**Mllt10 – MLLT10, histone lysine methyltransferase DOT1L cofactor, Rattus norvegicus**

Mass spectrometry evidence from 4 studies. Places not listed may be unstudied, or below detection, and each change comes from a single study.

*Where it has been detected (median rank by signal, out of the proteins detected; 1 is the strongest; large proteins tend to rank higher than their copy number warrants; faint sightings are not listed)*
• spermatocytes [#2400 of 4300 (1 study)]
• testis [#2400 of 4400 (2 studies, 1800 to 2900)]
• spermatids [#2700 of 4200 (1 study)]

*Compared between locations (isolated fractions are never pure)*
• nucleus vs total lysate [Rattus norvegicus INS-1E cells]: 8.1x higher (n=3)